**Proteome of whole daf-2(e1370) dauer larvae of Caenorhabditis elegans (1 to 281 of 3093)**

Worms carrying the temperature-sensitive daf-2(e1370) insulin/IGF receptor allele were raised at 25 °C, where they arrest as dauer larvae, and whole animals were extracted. The dauer is a non-feeding, stress-resistant alternative third larval stage that lives on stored reserves. These animals are the starting point of a time course of dauer exit.

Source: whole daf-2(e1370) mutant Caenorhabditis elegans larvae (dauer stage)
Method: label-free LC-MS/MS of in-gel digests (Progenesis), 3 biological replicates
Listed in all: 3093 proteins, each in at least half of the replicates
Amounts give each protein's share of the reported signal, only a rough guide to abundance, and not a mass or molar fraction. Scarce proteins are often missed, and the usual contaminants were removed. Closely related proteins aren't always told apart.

1. CELE_F45D11.14, AAA domain-containing protein; 8.4%
2. unc-54, Myosin-4; 4.4%
3. eef-1A.1, Elongation factor 1-alpha; 2.7%
4. F46H5.3, Probable arginine kinase F46H5.3; 2.2%
5. eef-2, Elongation factor 2; 1.5%
6. enol-1, Enolase; 1.2%
7. atp-2, ATP synthase subunit beta, mitochondrial; 1.1%
8. aco-2, Probable aconitate hydratase, mitochondrial; 0.89%
9. atp-1, ATP synthase subunit alpha, mitochondrial; 0.88%
10. aldo-2, Fructose-bisphosphate aldolase 2; 0.86%
11. icl-1, Bifunctional glyoxylate cycle protein; 0.83%
12. cpn-3, Calponin-homology (CH) domain-containing protein; 0.8%
13. pck-2, Phosphoenolypyruvate CarboxyKinase; 0.77%
14. ahcy-1, Adenosylhomocysteinase; 0.76%
15. hsp-90, Heat shock protein 90; 0.74%
16. aldo-1, Fructose-bisphosphate aldolase 1; 0.74%
17. mdh-2, Malate dehydrogenase, mitochondrial; 0.72%
18. pud-2.1, Protein Up-regulated in Daf-2(Gf); 0.7%
19. hsp-1, Heat shock protein hsp-1; 0.67%
20. tkt-1, TransKeTolase homolog; 0.6%
21. gdh-1, Glutamate dehydrogenase; 0.6%
22. rps-0, Small ribosomal subunit protein uS2; 0.56%
23. pck-1, Phosphoenolypyruvate CarboxyKinase; 0.56%
24. cts-1, Probable citrate synthase, mitochondrial; 0.54%
25. pud-3, 5C820; 0.52%
26. ant-1.1, Adenine Nucleotide Translocator; 0.51%
27. ftt-2, 14-3-3-like protein 2; 0.51%
28. CELE_F45D11.15, B30.2/SPRY domain-containing protein; 0.5%
29. mdh-1, Malate dehydrogenase, cytoplasmic; 0.49%
30. rack-1, Small ribosomal subunit protein RACK1; 0.47%
31. tpi-1, Triosephosphate isomerase; 0.47%
32. vdac-1, Probable voltage-dependent anion-selective channel; 0.45%
33. unc-22, Uncharacterized protein; 0.45%
34. pud-1.2, Protein Up-regulated in Daf-2(Gf); 0.42%
35. vha-13, V-type proton ATPase catalytic subunit A; 0.41%
36. pdi-2, Protein disulfide-isomerase 2; 0.4%
37. prdx-2, Peroxiredoxin prdx-2; 0.4%
38. acly-1, Probable ATP-citrate synthase; 0.4%
39. hsp-60, Chaperonin homolog Hsp-60, mitochondrial; 0.38%
40. pgk-1, Probable phosphoglycerate kinase; 0.38%
41. gpi-1, Glucose-6-phosphate isomerase; 0.37%
42. ogdh-1, 2-oxoglutarate dehydrogenase, mitochondrial; 0.37%
43. idha-1, Probable isocitrate dehydrogenase [NAD] subunit alpha, mitochondrial; 0.36%
44. adh-1, Alcohol dehydrogenase 1; 0.36%
45. got-2.2, Aspartate aminotransferase; 0.35%
46. ipgm-1, 2,3-bisphosphoglycerate-independent phosphoglycerate mutase; 0.34%
47. suca-1, Succinate--CoA ligase [ADP-forming] subunit beta, mitochondrial; 0.34%
48. ndk-1, Nucleoside diphosphate kinase; 0.33%
49. nex-1, Annexin; 0.33%
50. alh-12, ALdehyde deHydrogenase; 0.33%
51. tsn-1, Tudor Staphylococcal Nuclease homolog; 0.33%
52. idh-1, Isocitrate dehydrogenase; 0.32%
53. dld-1, Dihydrolipoyl dehydrogenase, mitochondrial; 0.32%
54. lbp-6, Fatty acid-binding protein homolog 6; 0.31%
55. par-5, 14-3-3-like protein 1; 0.31%
56. rps-3, Small ribosomal subunit protein uS3; 0.31%
57. vha-12, V-type proton ATPase subunit B 1; 0.31%
58. fum-1, Probable fumarate hydratase, mitochondrial; 0.3%
59. pyc-1, Pyruvate carboxylase 1; 0.3%
60. aco-1, Cytoplasmic aconitate hydratase; 0.29%
61. cyn-7, Peptidyl-prolyl cis-trans isomerase 7; 0.29%
62. alh-9/pef-1, Putative aldehyde dehydrogenase family 7 member A1 homolog; 0.29%
63. CELE_T22F3.3, Alpha-1,4 glucan phosphorylase; 0.28%
64. crt-1, Calreticulin; 0.28%
65. pdha-1, Pyruvate dehydrogenase E1 component subunit alpha; 0.27%
66. pyk-1, Pyruvate kinase; 0.26%
67. gst-10, Glutathione S-transferase P 10; 0.26%
68. rpl-5, Large ribosomal subunit protein uL18; 0.26%
69. alh-1, ALdehyde deHydrogenase; 0.26%
70. vgln-1, ViGiLN homolog; 0.25%
71. pfk-1.1, ATP-dependent 6-phosphofructokinase 1; 0.25%
72. fbp-1, Fructose-1,6-BiPhosphatase; 0.24%
73. eat-6, Sodium/potassium-transporting ATPase subunit alpha; 0.23%
74. chc-1, Probable clathrin heavy chain 1; 0.23%
75. ldh-1, L-lactate dehydrogenase; 0.23%
76. idh-2, Isocitrate dehydrogenase; 0.23%
77. glb-1, Globin-like protein; 0.23%
78. rps-10, Ribosomal Protein, Small subunit; 0.22%
79. CELE_F01G4.6, Phosphate carrier protein, mitochondrial; 0.22%
80. scl-12, SCP-Like extracellular protein; 0.22%
81. scl-13, SCP-Like extracellular protein; 0.22%
82. pcca-1, Propionyl-CoA carboxylase alpha chain, mitochondrial; 0.22%
83. cyc-2.1, Cytochrome c 2.1; 0.21%
84. dlat-1, Dihydrolipoyllysine-residue acetyltransferase component of pyruvate dehydrogenase complex, mitochondrial; 0.21%
85. pyk-2, Pyruvate kinase; 0.2%
86. unc-15, Paramyosin; 0.2%
87. mlc-3, Myosin, essential light chain; 0.2%
88. pdi-3, Protein disulfide-isomerase; 0.2%
89. sucg-1, Succinate--CoA ligase [GDP-forming] subunit beta, mitochondrial; 0.2%
90. rplp-0, Large ribosomal subunit protein uL10; 0.2%
91. rpl-7, Large ribosomal subunit protein uL30; 0.19%
92. acaa-2, ACetyl-CoA Acyltransferase 2 homolog; 0.19%
93. vha-8, V-type proton ATPase subunit E; 0.19%
94. F27D4.1, Probable electron transfer flavoprotein subunit alpha, mitochondrial; 0.19%
95. CELE_W10C8.5, arginine kinase; 0.19%
96. F37C4.5, Protein F37C4.5; 0.19%
97. hsp-3, Heat shock 70 kDa protein C; 0.19%
98. sod-1, Superoxide dismutase [Cu-Zn]; 0.18%
99. acs-19, Acetyl-coenzyme A synthetase; 0.18%
100. enpl-1, Endoplasmin homolog; 0.18%
101. dlst-1, DihydroLipoamide S-SuccinylTransferase; 0.18%
102. gln-3, Glutamine synthetase; 0.18%
103. uba-1, UBA (Human ubiquitin) related; 0.18%
104. pdhb-1, Pyruvate dehydrogenase E1 component subunit beta, mitochondrial; 0.17%
105. gta-1, Probable 4-aminobutyrate aminotransferase, mitochondrial; 0.17%
106. sucl-2, SUCcinyl-CoA Ligase, alpha subunit; 0.17%
107. pyp-1, Inorganic pyrophosphatase 1; 0.17%
108. far-1, Fatty-acid and retinol-binding protein 1; 0.17%
109. sdha-1, Succinate dehydrogenase [ubiquinone] flavoprotein subunit, mitochondrial; 0.16%
110. tct-1, Translationally-controlled tumor protein homolog; 0.16%
111. hsp-6, Heat shock protein hsp-6; 0.16%
112. acly-2, ATP-citrate synthase; 0.16%
113. CELE_Y69A2AR.18, F-ATPase gamma subunit; 0.16%
114. anc-1, Nuclear anchorage protein 1; 0.16%
115. npa-1, Nematode Polyprotein Allergen related; 0.16%
116. hsp-110, Heat shock protein 110; 0.16%
117. mel-32, Serine hydroxymethyltransferase; 0.15%
118. T25B9.9, 6-phosphogluconate dehydrogenase, decarboxylating; 0.15%
119. got-1.2, Aspartate aminotransferase, cytoplasmic; 0.15%
120. idhg-2, Isocitrate dehydrogenase; 0.15%
121. ucr-1, Cytochrome b-c1 complex subunit 1, mitochondrial; 0.15%
122. pdi-1, Protein disulfide-isomerase 1; 0.14%
123. oatr-1, Probable ornithine aminotransferase, mitochondrial; 0.14%
124. rpl-4, Large ribosomal subunit protein uL4; 0.14%
125. acer-1, ACEtyl-CoA Regulator; 0.14%
126. idhb-1, Probable isocitrate dehydrogenase [NAD] subunit beta, mitochondrial; 0.14%
127. atp-3, ATP synthase subunit; 0.14%
128. gpd-1, Glyceraldehyde-3-phosphate dehydrogenase 1; 0.14%
129. plin-1, Perilipin-1 homolog; 0.14%
130. pccb-1, Propionyl Coenzyme A Carboxylase Beta subunit; 0.14%
131. pfkb-1.1, 6-phosphofructo-2-kinase domain-containing protein; 0.14%
132. CELE_R05F9.6, phosphoglucomutase (alpha-D-glucose-1,6-bisphosphate-dependent); 0.13%
133. zig-12, 2 (Zwei) IG domain protein; 0.13%
134. gpdh-2, Glycerol-3-phosphate dehydrogenase; 0.13%
135. rps-12, Small ribosomal subunit protein eS12; 0.13%
136. ech-1.2, Enoyl-CoA Hydratase; 0.13%
137. gpd-2, Glyceraldehyde-3-phosphate dehydrogenase 2; 0.13%
138. eef-1G, Probable elongation factor 1-gamma; 0.13%
139. pam-1, Puromycin-sensitive aminopeptidase; 0.13%
140. gdi-1, GDI (RabGDP Dissociation Inhibitor) family; 0.13%
141. ubq-2, Ubiquitin-ribosomal protein eL40 fusion protein; 0.13%
142. asb-2, ATP synthase F(0) complex subunit B2, mitochondrial; 0.13%
143. C35B1.5, Thioredoxin domain-containing protein; 0.13%
144. CELE_F23C8.5, Electron transfer flavoprotein subunit beta; 0.13%
145. lec-2, Galectin; 0.13%
146. lec-1, 32 kDa beta-galactoside-binding lectin; 0.13%
147. CELE_W08E12.7, Peptidase M24 domain-containing protein; 0.13%
148. imb-3, IMportin Beta family; 0.12%
149. gpd-3, Glyceraldehyde-3-phosphate dehydrogenase 3; 0.12%
150. rps-2, Small ribosomal subunit protein uS5; 0.12%
151. rps-18, Ribosomal Protein, Small subunit; 0.12%
152. cyn-3, Peptidyl-prolyl cis-trans isomerase 3; 0.12%
153. atp-5, ATP synthase subunit; 0.12%
154. myo-3, Myosin-3; 0.12%
155. alh-8, Probable methylmalonate-semialdehyde/malonate-semialdehyde dehydrogenase [acylating], mitochondrial; 0.12%
156. rps-16, Small ribosomal subunit protein uS9; 0.12%
157. dim-1, Disorganized muscle protein 1; 0.11%
158. rps-8, Small ribosomal subunit protein eS8; 0.11%
159. rps-4, Small ribosomal subunit protein eS4; 0.11%
160. ech-6, Probable enoyl-CoA hydratase, mitochondrial; 0.11%
161. rps-17, Small ribosomal subunit protein eS17; 0.11%
162. act-1, Actin-1; 0.11%
163. lmn-1, Lamin-1; 0.11%
164. rps-5, Small ribosomal subunit protein uS7; 0.11%
165. sdhb-1, Succinate dehydrogenase [ubiquinone] iron-sulfur subunit, mitochondrial; 0.11%
166. acdh-12, Acyl CoA DeHydrogenase; 0.11%
167. tald-1, Transaldolase; 0.11%
168. sucl-1, Succinate--CoA ligase [ADP/GDP-forming] subunit alpha, mitochondrial; 0.11%
169. rpl-7A, Large ribosomal subunit protein eL8; 0.11%
170. asp-4, Aspartic protease 4; 0.1%
171. ldp-1, Lipid droplet localized protein; 0.1%
172. rps-3A, Small ribosomal subunit protein eS1; 0.1%
173. rpl-18, Large ribosomal subunit protein eL18; 0.1%
174. dhs-28, DeHydrogenases, Short chain; 0.1%
175. CELE_T08H10.1, NADP-dependent oxidoreductase domain-containing protein; 0.1%
176. CELE_E04F6.9, Periplasmic protein; 0.1%
177. vha-15, Probable V-type proton ATPase subunit H 2; 0.1%
178. iff-2, Eukaryotic translation initiation factor 5A-2; 0.1%
179. ctsa-1.1, Serine carboxypeptidase ctsa-1.1; 0.1%
180. alh-3, 10-formyltetrahydrofolate dehydrogenase; 0.099%
181. inf-1, Eukaryotic initiation factor 4A; 0.099%
182. C32F10.8, alanine transaminase; 0.097%
183. pes-9, Patterned Expression Site; 0.097%
184. nap-1, Nucleosome Assembly Protein; 0.097%
185. lec-6, Galectin; 0.096%
186. CELE_ZC247.1, 63 kDa sperm flagellar membrane protein; 0.096%
187. fkb-2, Peptidyl-prolyl cis-trans isomerase; 0.096%
188. rps-20, Ribosomal Protein, Small subunit; 0.096%
189. fln-1, FiLamiN (Actin binding protein) homolog; 0.096%
190. rpl-3, Large ribosomal subunit protein uL3; 0.094%
191. B0272.3, Probable 3-hydroxyacyl-CoA dehydrogenase B0272.3; 0.093%
192. pab-1, Polyadenylate-binding protein; 0.092%
193. F38B2.4, Adenylate kinase isoenzyme 1; 0.092%
194. C31C9.2, D-3-phosphoglycerate dehydrogenase; 0.091%
195. rpl-6, Large ribosomal subunit protein eL6; 0.09%
196. pas-5, Proteasome subunit alpha type-5; 0.088%
197. rplp-1, Large ribosomal subunit protein P1; 0.088%
198. idhg-1, Isocitrate dehydrogenase; 0.087%
199. act-5, Actin; 0.087%
200. CELE_Y37E3.17, Dimethylglycine dehydrogenase, mitochondrial; 0.087%
201. CELE_F20G2.2, DeHydrogenases, Short chain; 0.086%
202. lap-2, Putative aminopeptidase W07G4.4; 0.085%
203. rps-9, Small ribosomal subunit protein uS4; 0.085%
204. unc-87, Protein unc-87; 0.085%
205. mig-6, Papilin; 0.084%
206. tpp-2, Tripeptidyl-peptidase 2; 0.083%
207. prdx-3, Probable peroxiredoxin prdx-3; 0.083%
208. rps-19, Small ribosomal subunit protein eS19; 0.083%
209. pyr-1, Multifunctional protein pyr-1; 0.082%
210. mev-1, Succinate dehydrogenase cytochrome b560 subunit, mitochondrial; 0.082%
211. icd-2, Nascent polypeptide-associated complex subunit alpha; 0.082%
212. acdh-7, Acyl CoA DeHydrogenase; 0.082%
213. rpl-10a, Large ribosomal subunit protein uL1; 0.081%
214. cct-2, T-complex protein 1 subunit beta; 0.08%
215. fah-1, Fumarylacetoacetase; 0.08%
216. C04F12.1, Piwi domain-containing protein; 0.079%
217. lec-5, Galectin; 0.079%
218. lbp-9, Lipid Binding Protein; 0.078%
219. paa-1, Probable serine/threonine-protein phosphatase PP2A regulatory subunit; 0.078%
220. aars-2, Alanine--tRNA ligase, cytoplasmic; 0.078%
221. unc-27, Troponin I 2; 0.078%
222. lev-11, Tropomyosin isoforms a/b/d/f; 0.076%
223. dur-1, Dauer Up-Regulated; 0.076%
224. cpi-2, Cystatin cpi-2; 0.076%
225. far-3, Fatty Acid/Retinol binding protein; 0.075%
226. rpl-9, Large ribosomal subunit protein uL6; 0.075%
227. clik-1, CaLponIn-liKe proteins; 0.074%
228. rmd-2, Regulator of Microtubule Dynamics; 0.074%
229. cand-1, Cullin-associated NEDD8-dissociated protein 1; 0.074%
230. acdh-10, Probable medium-chain specific acyl-CoA dehydrogenase 10, mitochondrial; 0.073%
231. let-754, Adenylate kinase; 0.073%
232. cpl-1, Cathepsin L-like; 0.073%
233. egl-45, Eukaryotic translation initiation factor 3 subunit A; 0.073%
234. gpx-2, Glutathione peroxidase 2; 0.073%
235. sip-1, Stress-induced protein 1; 0.073%
236. rpn-2, 26S proteasome non-ATPase regulatory subunit 1; 0.072%
237. rpl-18A, Large ribosomal subunit protein eL20; 0.072%
238. ctl-2, Peroxisomal catalase 1; 0.072%
239. C07D8.6, NADP-dependent oxidoreductase domain-containing protein; 0.072%
240. rpn-1, Proteasome Regulatory Particle, Non-ATPase-like; 0.071%
241. ttr-16, Transthyretin-like protein 16; 0.071%
242. CELE_T02G5.7, Acetyl-CoA C-acetyltransferase; 0.07%
243. pas-6, Proteasome subunit alpha type-1; 0.07%
244. fasn-1, Fatty Acid SyNthase; 0.07%
245. cdc-48.2, Transitional endoplasmic reticulum ATPase homolog 2; 0.07%
246. hxk-3, Phosphotransferase; 0.07%
247. gst-7, Probable glutathione S-transferase 7; 0.07%
248. CELE_R07H5.8, Adenosine kinase; 0.069%
249. rpl-12, Large ribosomal subunit protein uL11; 0.069%
250. nuo-5, NADH Ubiquinone Oxidoreductase; 0.069%
251. rps-15, Small ribosomal subunit protein uS19; 0.069%
252. tnt-2, TropoNin T; 0.068%
253. vha-11, V-type proton ATPase subunit C; 0.068%
254. dars-1, Aspartate--tRNA ligase, cytoplasmic; 0.068%
255. cct-7, Chaperonin Containing TCP-1; 0.067%
256. cdc-48.1, Transitional endoplasmic reticulum ATPase homolog 1; 0.067%
257. tba-2, Tubulin alpha-2 chain; 0.067%
258. CELE_Y43F4B.5, Phosphoglucomutase-2; 0.067%
259. F09B12.3, Putative phospholipase B-like 2; 0.067%
260. ola-1, Obg-like ATPase 1; 0.066%
261. tufm-1, Elongation factor Tu homologue; 0.066%
262. rps-7, Small ribosomal subunit protein eS7; 0.065%
263. rpl-21, Large ribosomal subunit protein eL21; 0.065%
264. C28H8.3, Uncharacterized helicase C28H8.3; 0.065%
265. cey-1, C. Elegans Y-box; 0.065%
266. C14F11.6, dTDP-4-dehydrorhamnose 3,5-epimerase; 0.065%
267. rps-22, Ribosomal Protein, Small subunit; 0.065%
268. ard-1, Alcohol/Ribitol Dehydrogenase family; 0.064%
269. plp-1, Transcriptional activator plp-1; 0.064%
270. cyn-5, Peptidyl-prolyl cis-trans isomerase 5; 0.063%
271. rpl-30, Ribosomal Protein, Large subunit; 0.063%
272. ran-1, GTP-binding nuclear protein ran-1; 0.063%
273. lec-4, Galectin; 0.063%
274. pfn-2, Profilin-2; 0.063%
275. sdha-2, Succinate dehydrogenase [ubiquinone] flavoprotein subunit, mitochondrial; 0.062%
276. atic-1, 5-Aminoimidazole-4-carboxamide ribonucleotide formylTransferase/IMP Cyclohydrolase homolog; 0.062%
277. asg-2, Probable ATP synthase subunit g 2, mitochondrial; 0.062%
278. acdh-3, Acyl CoA DeHydrogenase; 0.061%
279. egl-4, cGMP-dependent protein kinase; 0.061%
280. cct-8, T-complex protein 1 subunit theta; 0.061%
281. cct-5, T-complex protein 1 subunit epsilon; 0.061%

Glyoxylate-cycle and gluconeogenic enzymes (icl-1, pck-1, pck-2) rank high, as expected for a non-feeding stage that converts stored fat into sugar. Proteins up-regulated in daf-2 mutants (pud-1.2, pud-2.1, pud-3) are also prominent, along with muscle myosin and arginine kinase from the body-wall muscle of the whole animal.